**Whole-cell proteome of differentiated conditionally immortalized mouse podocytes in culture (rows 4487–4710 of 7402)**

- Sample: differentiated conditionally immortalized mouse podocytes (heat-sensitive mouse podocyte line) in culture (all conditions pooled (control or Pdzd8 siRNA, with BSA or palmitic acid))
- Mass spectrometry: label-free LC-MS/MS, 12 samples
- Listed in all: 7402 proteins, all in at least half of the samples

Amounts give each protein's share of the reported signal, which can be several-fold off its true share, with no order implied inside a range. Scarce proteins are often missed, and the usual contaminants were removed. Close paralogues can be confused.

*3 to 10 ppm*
- Abcb8
- Accs
- Adarb1
- Adck1
- Ahdc1
- Akap8l
- Alg10b
- Ankrd28
- Ankrd40
- Anpep
- Apc
- Asb6
- Atn1
- Atxn1
- B2m
- B3glct
- B4galnt1
- Bckdk
- Bgn
- Bloc1s6
- Bmp3
- Bysl
- C2
- Ccdc127
- Ccdc97
- Cd80
- Cdk7
- Chac2
- Chd8
- Cnot6l
- Comtd1
- Cox5a
- Creb1
- Ctcf
- Ctu2
- Cyb5r4
- Cyria
- Dcun1d3
- Ddx24
- Decr2
- Dgkd
- Dmwd
- Dmxl2
- Dnmbp
- Dynlt1
- Ebna1bp2
- Eef2k
- Eif4enif1
- Engase
- Epg5
- Exog
- Fars2
- Fbxl15
- Fbxl3
- Fbxo25
- Fbxo42
- Fgfr1op2
- Fmnl2
- Foxk1
- Fut11
- Fzd6
- Gbp7
- Gde1
- Gdpd1
- Gemin4
- Gid8
- Gkap1
- Golga1
- Gsdme
- Gxylt1
- H1-0
- H1-4
- H2-M3
- Helb
- Hgh1
- Hlcs
- Hook2
- Hpf1
- Hsd3b7
- Ift172
- Ift46
- Impdh1
- Ints12
- Isoc2a
- Itpk1
- Itpkc
- Jcad
- Jmjd6
- Katnal1
- Kdelr1
- Kgd4
- Khnyn
- Klrg2
- Lamtor1
- Ldb3
- Lgals8
- Loxl2
- Lrrc41
- Mapk8
- Mapk9
- Mfsd10
- Micu1
- Minpp1
- Mkrn2
- Mon1a
- Morc3
- Mrpl15
- Mthfsd
- Mtif3
- Mtx2
- N4bp2l2
- Nbn
- Ndc1
- Nfix
- Nfkbib
- Nkrf
- Nsd3
- Nsun6
- Nt5dc1
- Nudt14
- Patl1
- Pcdh1
- Pdk2
- Pecr
- Phb2
- Phlda3
- Phykpl
- Pih1d1
- Pld2
- Pmm1
- Pole3
- Polr3b
- Polr3h
- Ppm1l
- Ppp4r3b
- Ppp6c
- Ppp6r2
- Prmt9
- Procr
- Prune2
- Psen2
- Pycr1
- Q80X32 UPF0461 protein C5orf24 homolog
- Q8C5K5 Uncharacterized protein CXorf38 homolog
- R3hdm2
- Rab1b
- Rab3a
- Rabl2
- Rapgef6
- Reep5
- Retreg1
- Rfc3
- Rfc5
- Rgs10
- Rheb
- Rint1
- Rmdn1
- Rrn3
- Rsf1
- Scamp3
- Scaper
- Sdc2
- Sec14l1
- Septin10
- Serinc3
- Setd2
- Setdb1
- Sh2d4a
- Sin3b
- Slc23a2
- Slc30a9
- Slc6a8
- Smad2
- Smarcal1
- Smarcd1
- Smc5
- Snap23
- Snapin
- Soat1
- Sowahc
- St6galnac2
- St8sia2
- Stat5a
- Suco
- Sufu
- Sumf1
- Sumo2
- Syne1
- Szrd1
- Tab3
- Tasor
- Tbc1d8
- Tcp11l1
- Tenm3
- Thg1l
- Timm13
- Tmco1
- Tmem120a
- Tmem129
- Tmem161a
- Tmem63a
- Tnfaip8
- Traf6
- Tram2
- Trappc1
- Trim11
- Trim24
- Trim26
- Tspan4
- Ube2d1
- Ulk1
- Urod
- Use1
- Usp12
- Usp48
- Vps25
- Vps54
- Wdr20
- Wdr4
- Wdr74
- Wdr89
- Yju2
- Znf655
- Zyg11b